metN2, Methionine import ATP-binding protein MetN 2 in Pseudomonas aeruginosa

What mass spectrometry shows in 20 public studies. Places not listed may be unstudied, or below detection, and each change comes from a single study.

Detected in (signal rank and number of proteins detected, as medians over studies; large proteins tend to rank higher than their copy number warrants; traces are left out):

cultured cells (Pseudomonas aeruginosa with Pseudomonas phage WCHPA-P1) — #490 of 3400 (1 study)
cultured cells (Pseudomonas aeruginosa with Pseudomonas phage phiKZ) — #850 of 3000 (2 studies, 610 to 1100)
cultured cells — #1300 of 2700 (16 studies, middle half 930 to 1500)
intracellular in epithelial cells (Pseudomonas aeruginosa with Homo sapiens) — #1600 of 4200 (1 study)

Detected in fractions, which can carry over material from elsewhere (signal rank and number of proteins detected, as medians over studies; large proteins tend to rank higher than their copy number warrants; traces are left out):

cultured cells, membranes — #770 of 3600 (1 study)

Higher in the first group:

carbenicillin (4 h) vs untreated 4 h control, in Pseudomonas aeruginosa clinical isolate LESB58 grown in cation-adjusted Mueller-Hinton broth: 1.9× (n=4)
oxaborole-resistant mutant 10 vs wild type, in Pseudomonas aeruginosa cultured in LB medium to early stationary phase: 1.7× (n=4)
oxaborole-resistant mutant 11 vs wild type, in Pseudomonas aeruginosa cultured in LB medium to early stationary phase: 1.6× (n=4)
nutrient-replete growth vs 48 h nitrogen starvation, in Pseudomonas aeruginosa UCBPP-PA14 cells in MOPS minimal medium: 2.1× (n=4)
3 h vs 1 h of growth, in Pseudomonas aeruginosa PA14 liquid cultures: 1.5× (n=4)